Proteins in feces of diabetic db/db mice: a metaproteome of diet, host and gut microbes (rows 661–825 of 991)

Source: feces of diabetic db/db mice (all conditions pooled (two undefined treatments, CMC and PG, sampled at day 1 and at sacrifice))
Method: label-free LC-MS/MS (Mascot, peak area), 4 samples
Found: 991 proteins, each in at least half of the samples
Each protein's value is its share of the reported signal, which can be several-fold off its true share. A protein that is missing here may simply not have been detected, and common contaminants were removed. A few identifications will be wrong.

| Gene name | Accession | Protein | Organism | Abundance (ppm) | Detected in |
| --- | --- | --- | --- | --- | --- |
| Atp2a1 | Q8R429 | Sarcoplasmic/endoplasmic reticulum calcium ATPase 1 | Mus musculus | 6.3 | 3/4 |
| rpsP | Q044E5 | Small ribosomal subunit protein bS16 | Lactobacillus gasseri | 6.3 | 3/4 |
| rplC | RL3_EUBE2 | 50S ribosomal protein L3 | Eubacterium eligens | 6.2 | 3/4 |
| Ugdh | O70475 | UDP-glucose 6-dehydrogenase | Mus musculus | 6.2 | 2/4 |
| Q91V76 | Q91V76 | Ester hydrolase C11orf54 homolog | Mus musculus | 6.2 | 3/4 |
| mdh | Q5L8Z8 | Malate dehydrogenase | Bacteroides fragilis | 6.1 | 4/4 |
| Prdx2 | Q61171 | Peroxiredoxin-2 | Mus musculus | 6.1 | 3/4 |
| Gucy2c | Q3UWA6 | Guanylyl cyclase C | Mus musculus | 6 | 3/4 |
| dnaK | DNAK_PRELO | Chaperone protein DnaK | Prevotella loescheii | 6 | 4/4 |
| P01843 | P01843 | Ig lambda-1 chain C region | Mus musculus | 5.9 | 4/4 |
| Bpifa2 | P07743 | BPI fold-containing family A member 2 | Mus musculus | 5.9 | 3/4 |
| Eef2 | P58252 | Elongation factor 2 | Mus musculus | 5.9 | 4/4 |
| hsp16.9A | P12810 | 16.9 kDa class I heat shock protein 1 | Triticum aestivum | 5.8 | 3/4 |
| tuf | B0TC54 | Elongation factor Tu | Heliobacterium modesticaldum | 5.8 | 3/4 |
| groEL | Q3JYQ0 | Chaperonin GroEL | Streptococcus agalactiae | 5.8 | 3/4 |
| Myh14 | Q6URW6 | Myosin-14 | Mus musculus | 5.7 | 4/4 |
| ugpC1 | Q8UII7 | sn-glycerol-3-phosphate import ATP-binding protein UgpC 1 | Agrobacterium fabrum | 5.7 | 3/4 |
| pnp | Q8A4N6 | Polyribonucleotide nucleotidyltransferase | Bacteroides thetaiotaomicron | 5.7 | 3/4 |
| Rpl13 | P47963 | Large ribosomal subunit protein eL13 | Mus musculus | 5.7 | 3/4 |
| nuoA | NUOA_BACV8 | NADH-quinone oxidoreductase subunit A | Bacteroides vulgatus | 5.5 | 3/4 |
| kdpC | KDPC_OCHA4 | Potassium-transporting ATPase KdpC subunit | Ochrobactrum anthropi | 5.5 | 3/4 |
| Psca | P57096 | Prostate stem cell antigen | Mus musculus | 5.5 | 3/4 |
| pcm | PIMT_RHOSK | Protein-L-isoaspartate O-methyltransferase | Rhodobacter sphaeroides | 5.5 | 4/4 |
| groEL | B8FNT7 | Chaperonin GroEL | Desulfitobacterium hafniense | 5.5 | 3/4 |
| guaA | Q5LGV6 | GMP synthase [glutamine-hydrolyzing] | Bacteroides fragilis | 5.4 | 4/4 |
| IMA1 | P01083 | Alpha-amylase inhibitor 0.28 | Triticum aestivum | 5.4 | 3/4 |
| rpmC | B2RLY4 | Large ribosomal subunit protein uL29 | Porphyromonas gingivalis | 5.4 | 4/4 |
| hprK | HPRK_CLOPH | HPr kinase/phosphorylase | Clostridium phytofermentans | 5.4 | 3/4 |
| Gpi | P06745 | Glucose-6-phosphate isomerase | Mus musculus | 5.4 | 4/4 |
| ydhK | Q8Z6P7 | Uncharacterized transporter YdhK | Salmonella typhi | 5.3 | 2/4 |
| eno | Q6MPQ2 | Enolase | Bdellovibrio bacteriovorus | 5.3 | 2/4 |
| eno | A5FN12 | Enolase | Flavobacterium johnsoniae | 5.3 | 2/4 |
| Anxa3 | O35639 | Annexin A3 | Mus musculus | 5.3 | 4/4 |
| htpG | Q8A9B8 | Chaperone protein HtpG | Bacteroides thetaiotaomicron | 5.2 | 2/4 |
| Ggt1 | Q60928 | Glutathione hydrolase 1 proenzyme | Mus musculus | 5.2 | 3/4 |
| THI1.1 | P01544 | Alpha-1-purothionin | Triticum aestivum | 5.2 | 3/4 |
| rpsJ | C4KZP7 | Small ribosomal subunit protein uS10 | Exiguobacterium sp. | 5.2 | 2/4 |
| Ugt2a1 | Q80X89 | UDP-glucuronosyltransferase 2A1 | Mus musculus | 5.1 | 3/4 |
| Cap1 | P40124 | Adenylyl cyclase-associated protein 1 | Mus musculus | 5.1 | 2/4 |
| Calr | P14211 | Calreticulin | Mus musculus | 5.1 | 3/4 |
| rpmC | Q74L81 | Large ribosomal subunit protein uL29 | Lactobacillus johnsonii | 5 | 3/4 |
| Snrpd3 | P62320 | Small nuclear ribonucleoprotein Sm D3 | Mus musculus | 5 | 4/4 |
| Plbd1 | Q8VCI0 | Phospholipase B-like 1 | Mus musculus | 5 | 4/4 |
| Ahcy | P50247 | Adenosylhomocysteinase | Mus musculus | 5 | 2/4 |
| Slc44a4 | Q91VA1 | Choline transporter-like protein 4 | Mus musculus | 5 | 4/4 |
| glyA | A6LUK9 | Serine hydroxymethyltransferase | Clostridium beijerinckii | 5 | 3/4 |
| Ftl1 | P29391 | Ferritin light chain 1 | Mus musculus | 5 | 3/4 |
| ackA | B1KWP9 | Acetate kinase | Clostridium botulinum | 4.9 | 3/4 |
| leuD | B2UYT4 | 3-isopropylmalate dehydratase small subunit | Clostridium botulinum | 4.9 | 3/4 |
| pgk | PGK_ANAVT | Phosphoglycerate kinase | Anabaena variabilis | 4.9 | 4/4 |
| Pdcd6 | P12815 | Programmed cell death protein 6 | Mus musculus | 4.9 | 3/4 |
| PER1 | A2SZW8 | 1-Cys peroxiredoxin PER1 | Zea mays | 4.9 | 2/4 |
| rpsG | B1YGU6 | Small ribosomal subunit protein uS7 | Exiguobacterium sibiricum | 4.9 | 4/4 |
| rpsJ | B2RLZ3 | Small ribosomal subunit protein uS10 | Porphyromonas gingivalis | 4.8 | 4/4 |
| rplT | B3ERW1 | Large ribosomal subunit protein bL20 | Amoebophilus asiaticus | 4.8 | 3/4 |
| uxaC | UXAC_EUBE2 | Uronate isomerase | Eubacterium eligens | 4.8 | 2/4 |
| dnaN | P34029 | Beta sliding clamp | Spiroplasma citri | 4.8 | 2/4 |
| rpmE2 | A6LDB6 | Large ribosomal subunit protein bL31B | Parabacteroides distasonis | 4.7 | 4/4 |
| pduL | Q8Y7T9 | Phosphate propanoyltransferase | Listeria monocytogenes | 4.7 | 2/4 |
| P01667 | P01667 | Ig kappa chain V-III region PC 6308 | Mus musculus | 4.6 | 3/4 |
| rplC | A0PXU6 | Large ribosomal subunit protein uL3 | Clostridium novyi | 4.6 | 4/4 |
| Npnt | Q91V88 | Nephronectin | Mus musculus | 4.6 | 2/4 |
| rplL | RL7_CLOPH | 50S ribosomal protein L7/L12 | Clostridium phytofermentans | 4.6 | 3/4 |
| Rps3 | P62908 | Small ribosomal subunit protein uS3 | Mus musculus | 4.6 | 3/4 |
| yfjK | YFJK_ECOLI | Uncharacterized protein YfjK | Escherichia coli | 4.6 | 2/4 |
| rny | RNY_CLOPH | Ribonuclease Y | Clostridium phytofermentans | 4.6 | 2/4 |
| Serpina3n | Q91WP6 | Serine protease inhibitor A3N | Mus musculus | 4.5 | 3/4 |
| Siae | P70665 | Sialate O-acetylesterase | Mus musculus | 4.4 | 4/4 |
| Abcg2 | Q7TMS5 | Broad substrate specificity ATP-binding cassette transporter ABCG2 | Mus musculus | 4.4 | 3/4 |
| Myl12b | Q3THE2 | Myosin regulatory light chain 12B | Mus musculus | 4.4 | 3/4 |
| tuf | O50306 | Elongation factor Tu | Geobacillus stearothermophilus | 4.4 | 3/4 |
| Ighv3-6 | P18531 | Ig heavy chain V region 3-6 | Mus musculus | 4.3 | 4/4 |
| rplE | B3PK49 | Large ribosomal subunit protein uL5 | Cellvibrio japonicus | 4.3 | 3/4 |
| purA | Q8A6N4 | Adenylosuccinate synthetase | Bacteroides thetaiotaomicron | 4.3 | 3/4 |
| tig | A4J7M0 | Trigger factor | Desulforamulus reducens | 4.2 | 2/4 |
| Crybb2 | P62696 | Beta-crystallin B2 | Mus musculus | 4.2 | 3/4 |
| Gsn | P13020 | Gelsolin | Mus musculus | 4.2 | 2/4 |
| pckG | Q6F8P2 | Phosphoenolpyruvate carboxykinase [GTP] | Acinetobacter baylyi | 4.2 | 3/4 |
| atpA | B9L1H1 | ATP synthase subunit alpha | Thermomicrobium roseum | 4.1 | 2/4 |
| Plb1 | Q3TTY0 | Phospholipase B1, membrane-associated | Mus musculus | 4.1 | 4/4 |
| Slc25a24 | Q8BMD8 | Mitochondrial adenyl nucleotide antiporter SLC25A24 | Mus musculus | 4.1 | 4/4 |
| rpsG | Q1GBM1 | Small ribosomal subunit protein uS7 | Lactobacillus delbrueckii | 4 | 3/4 |
| rpsH | Q88XX2 | Small ribosomal subunit protein uS8 | Lactiplantibacillus plantarum | 4 | 3/4 |
| Anxa7 | Q07076 | Annexin A7 | Mus musculus | 4 | 4/4 |
| fumB | P14407 | Fumarate hydratase class I, anaerobic | Escherichia coli | 4 | 2/4 |
| RPL10 | P45633 | Large ribosomal subunit protein uL16 | Zea mays | 3.9 | 2/4 |
| infB | Q7VA20 | Translation initiation factor IF-2 | Prochlorococcus marinus | 3.9 | 2/4 |
| Cox4i1 | P19783 | Cytochrome c oxidase subunit 4 isoform 1, mitochondrial | Mus musculus | 3.8 | 4/4 |
| pckA | Q7MU78 | Phosphoenolpyruvate carboxykinase (ATP) | Porphyromonas gingivalis | 3.8 | 3/4 |
| rpsO | Q4FVL1 | Small ribosomal subunit protein uS15 | Psychrobacter arcticus | 3.7 | 3/4 |
| Hao2 | Q9NYQ2 | 2-Hydroxyacid oxidase 2 | Mus musculus | 3.7 | 2/4 |
| ldhA | P26297 | D-lactate dehydrogenase | Lactobacillus delbrueckii | 3.6 | 2/4 |
| Ogdh | Q60597 | 2-oxoglutarate dehydrogenase complex component E1 | Mus musculus | 3.6 | 3/4 |
| Sdha | Q8K2B3 | Succinate dehydrogenase [ubiquinone] flavoprotein subunit, mitochondrial | Mus musculus | 3.6 | 2/4 |
| clpX | Q9CGE6 | ATP-dependent Clp protease ATP-binding subunit ClpX | Lactococcus lactis | 3.6 | 2/4 |
| Arf5 | P84084 | ADP-ribosylation factor 5 | Mus musculus | 3.6 | 2/4 |
| IRL1 | Q7XNY1 | Plant intracellular Ras-group-related LRR protein 1 | Oryza sativa | 3.6 | 4/4 |
| groL | CH60_BACV8 | 60 kDa chaperonin | Bacteroides vulgatus | 3.6 | 3/4 |
| rplL | Q5HRL2 | Large ribosomal subunit protein bL12 | Staphylococcus epidermidis | 3.5 | 2/4 |
| Gnb1 | P62874 | Guanine nucleotide-binding protein G(I)/G(S)/G(T) subunit beta-1 | Mus musculus | 3.5 | 3/4 |
| atpG | ATPG_CLOPH | ATP synthase gamma chain | Clostridium phytofermentans | 3.5 | 3/4 |
| Sdhb | Q9CQA3 | Succinate dehydrogenase [ubiquinone] iron-sulfur subunit, mitochondrial | Mus musculus | 3.4 | 3/4 |
| Acta2 | P62737 | Actin, aortic smooth muscle | Mus musculus | 3.4 | 3/4 |
| Uqcr10 | Q8R1I1 | Cytochrome b-c1 complex subunit 9 | Mus musculus | 3.4 | 3/4 |
| Krt18 | P05784 | Keratin, type I cytoskeletal 18 | Mus musculus | 3.4 | 2/4 |
| Hspa5 | GRP78_MOUSE | 78 kDa glucose-regulated protein | Mus musculus | 3.4 | 3/4 |
| Rps14 | P62264 | Small ribosomal subunit protein uS11 | Mus musculus | 3.4 | 3/4 |
| rplR | B2RLX6 | Large ribosomal subunit protein uL18 | Porphyromonas gingivalis | 3.3 | 2/4 |
| rplI | B8J801 | Large ribosomal subunit protein bL9 | Anaeromyxobacter dehalogenans | 3.3 | 2/4 |
| glgA | B7GK04 | Glycogen synthase | Anoxybacillus flavithermus | 3.3 | 2/4 |
| dinG | Q5PG19 | ATP-dependent DNA helicase DinG | Salmonella paratyphi | 3.3 | 2/4 |
| Klk4 | Q9Z0M1 | Kallikrein-4 | Mus musculus | 3.3 | 2/4 |
| purC | Q5LH03 | Phosphoribosylaminoimidazole-succinocarboxamide synthase | Bacteroides fragilis | 3.2 | 3/4 |
| tuf1 | A5CCA0 | Elongation factor Tu 1 | Orientia tsutsugamushi | 3.2 | 3/4 |
| Etfa | Q99LC5 | Electron transfer flavoprotein subunit alpha, mitochondrial | Mus musculus | 3.1 | 4/4 |
| Clic5 | Q8BXK9 | Chloride intracellular channel protein 5 | Mus musculus | 3.1 | 3/4 |
| Pgk1 | P09411 | Phosphoglycerate kinase 1 | Mus musculus | 3.1 | 2/4 |
| Ugt1a7c | UD17C_MOUSE | UDP-glucuronosyltransferase 1-7C | Mus musculus | 3.1 | 4/4 |
| rplN | RL14_MYCH2 | 50S ribosomal protein L14 | Mycoplasma hyopneumoniae | 3.1 | 2/4 |
| eno | Q7MTV8 | Enolase | Porphyromonas gingivalis | 3.1 | 3/4 |
| Gapdh | P16858 | Glyceraldehyde-3-phosphate dehydrogenase | Mus musculus | 3.1 | 2/4 |
| tuf | A8AWA0 | Elongation factor Tu | Streptococcus gordonii | 3.1 | 2/4 |
| Abat | P61922 | 4-aminobutyrate aminotransferase, mitochondrial | Mus musculus | 3.1 | 2/4 |
| eno2 | Q042F4 | Enolase 2 | Lactobacillus gasseri | 3.1 | 3/4 |
| uvrA | Q97LQ1 | UvrABC system protein A | Clostridium acetobutylicum | 3 | 4/4 |
| Atp5po | Q9DB20 | ATP synthase peripheral stalk subunit OSCP, mitochondrial | Mus musculus | 3 | 2/4 |
| rplM | RL13_LACRD | 50S ribosomal protein L13 | Lactobacillus reuteri | 3 | 2/4 |
| rpoC | A5FIJ4 | DNA-directed RNA polymerase subunit beta' | Flavobacterium johnsoniae | 2.9 | 2/4 |
| fhs | FTHS_CLOCE | Formate--tetrahydrofolate ligase | Clostridium cellulolyticum | 2.9 | 3/4 |
| rplN | C3P9R5 | Large ribosomal subunit protein uL14 | Bacillus anthracis | 2.9 | 4/4 |
| pgi | Q042K0 | Glucose-6-phosphate isomerase | Lactobacillus gasseri | 2.9 | 2/4 |
| tuf | P42474 | Elongation factor Tu | Cellulophaga lytica | 2.8 | 3/4 |
| atpD | B0BVB6 | ATP synthase subunit beta | Rickettsia rickettsii | 2.8 | 3/4 |
| Psma5 | Q9Z2U1 | Proteasome subunit alpha type-5 | Mus musculus | 2.8 | 2/4 |
| PIP2-1 | Q84RL7 | Aquaporin PIP2-1 | Zea mays | 2.8 | 3/4 |
| rpsI | RS9_CLOCE | 30S ribosomal protein S9 | Clostridium cellulolyticum | 2.8 | 2/4 |
| BT_0627 | Q8AA38 | Probable transcriptional regulatory protein BT_0627 | Bacteroides thetaiotaomicron | 2.8 | 2/4 |
| P4hb | P09103 | Protein disulfide-isomerase | Mus musculus | 2.8 | 2/4 |
| thrS | SYT_BACV8 | Threonine--tRNA ligase | Bacteroides vulgatus | 2.8 | 3/4 |
| rny | Q11W14 | Ribonuclease Y | Cytophaga hutchinsonii | 2.8 | 3/4 |
| Sri | Q6P069 | Sorcin | Mus musculus | 2.8 | 4/4 |
| dnaK | DNAK_LACSK | Chaperone protein DnaK | Lactobacillus sakei | 2.7 | 3/4 |
| Ttn | A2ASS6 | Titin | Mus musculus | 2.7 | 2/4 |
| groEL | P31294 | Chaperonin GroEL | Haemophilus ducreyi | 2.7 | 2/4 |
| Aldob | Q91Y97 | Fructose-bisphosphate aldolase B | Mus musculus | 2.7 | 3/4 |
| tig | Q042T6 | Trigger factor | Lactobacillus gasseri | 2.7 | 3/4 |
| rpmE2 | Q5LAN8 | Large ribosomal subunit protein bL31B | Bacteroides fragilis | 2.7 | 2/4 |
| Ctss | O70370 | Cathepsin S | Mus musculus | 2.7 | 3/4 |
| rplN | C4ZBS9 | Large ribosomal subunit protein uL14 | Agathobacter rectalis | 2.7 | 2/4 |
| rpoC | Q5FTX8 | DNA-directed RNA polymerase subunit beta' | Gluconobacter oxydans | 2.6 | 2/4 |
| bcd | P52042 | Acyl-CoA dehydrogenase, short-chain specific | Clostridium acetobutylicum | 2.6 | 3/4 |
| atpD | Q4FQ37 | ATP synthase subunit beta | Psychrobacter arcticus | 2.6 | 3/4 |
| Pfn1 | P62962 | Profilin-1 | Mus musculus | 2.6 | 2/4 |
| Tmprss15 | P97435 | Enteropeptidase | Mus musculus | 2.6 | 3/4 |
| groEL2 | Q7MBB4 | Chaperonin GroEL 2 | Gloeobacter violaceus | 2.6 | 2/4 |
| Cmpk1 | Q9DBP5 | UMP-CMP kinase | Mus musculus | 2.6 | 2/4 |
| rpsC | C1CXG0 | Small ribosomal subunit protein uS3 | Deinococcus deserti | 2.5 | 2/4 |
| tpiA | B7GL26 | Triosephosphate isomerase | Anoxybacillus flavithermus | 2.5 | 3/4 |
| rpmE | RL31_EUBE2 | 50S ribosomal protein L31 | Eubacterium eligens | 2.5 | 4/4 |
| rpsH | A6LEH7 | Small ribosomal subunit protein uS8 | Parabacteroides distasonis | 2.5 | 2/4 |
| hag | P02968 | Flagellin | Bacillus subtilis | 2.5 | 2/4 |
| Galns | Q571E4 | N-acetylgalactosamine-6-sulfatase | Mus musculus | 2.5 | 4/4 |
| Cfl1 | P18760 | Cofilin-1 | Mus musculus | 2.5 | 3/4 |
| tuf | Q7V500 | Elongation factor Tu | Prochlorococcus marinus | 2.5 | 3/4 |
| Os03g0255100 | Q10NX8 | Beta-galactosidase 6 | Oryza sativa | 2.4 | 2/4 |